OGDH, Transket_pyr domain-containing protein in Canis lupus [H9GW68]

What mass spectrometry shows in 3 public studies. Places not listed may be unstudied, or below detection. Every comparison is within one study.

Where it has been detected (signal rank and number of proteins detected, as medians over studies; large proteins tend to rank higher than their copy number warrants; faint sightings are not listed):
  mammary tumor | no. 440 of 2000 (1 study)
  endothelial colony-forming cells | no. 1300 of 7200 (1 study)

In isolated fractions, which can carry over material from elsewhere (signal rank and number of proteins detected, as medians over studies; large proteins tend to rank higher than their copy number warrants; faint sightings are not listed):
  duodenum, mucus | no. 280 of 3300 (1 study)
  jejunum, mucus | no. 320 of 3500 (1 study)
  ileum, mucus | no. 390 of 3100 (1 study)
  distal colon, mucus | no. 520 of 3600 (1 study)
  cecum, mucus | no. 460 of 2700 (1 study)
  proximal colon, mucus | no. 570 of 3200 (1 study)